CNAG_05113 Aldehyde dehydrogenase (NAD ), Cryptococcus neoformans

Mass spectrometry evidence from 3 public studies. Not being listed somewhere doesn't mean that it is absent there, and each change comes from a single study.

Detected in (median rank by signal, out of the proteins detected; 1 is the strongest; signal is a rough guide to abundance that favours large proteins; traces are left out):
  cultured cells  rank 1300 of 2700 (3 studies, 1300 to 1800)

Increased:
  DMEM at 37°C and 5% CO2 vs YPD at 30°C, wild type [Cryptococcus neoformans KN99 cells]: 2-fold (n=4)

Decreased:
  hypervirulent isolate UgCl422 vs reference strain KN99α [Cryptococcus neoformans serotype A strains cultured in YPD broth]: 1.7-fold (n=4)